**e Beta-alanyl-bioamine nonribosomal peptide synthetase ebony in Drosophila melanogaster [Q9VDC6]**

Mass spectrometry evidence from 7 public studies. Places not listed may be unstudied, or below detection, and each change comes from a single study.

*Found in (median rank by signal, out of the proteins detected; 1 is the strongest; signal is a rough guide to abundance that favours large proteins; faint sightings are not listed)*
head; #430 of 4600 (4 studies, 250 to 810)
prepupa; #2400 of 6900 (1 study)

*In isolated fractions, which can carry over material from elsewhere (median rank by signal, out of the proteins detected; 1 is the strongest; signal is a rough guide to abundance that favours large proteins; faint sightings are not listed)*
brain, mitochondria; #280 of 2000 (1 study)

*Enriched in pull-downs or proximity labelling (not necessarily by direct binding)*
Sickie co-immunoprecipitation vs mCherry control — co-immunoprecipitates from Drosophila melanogaster tissue — quantified only in Sickie pull-down (n=3)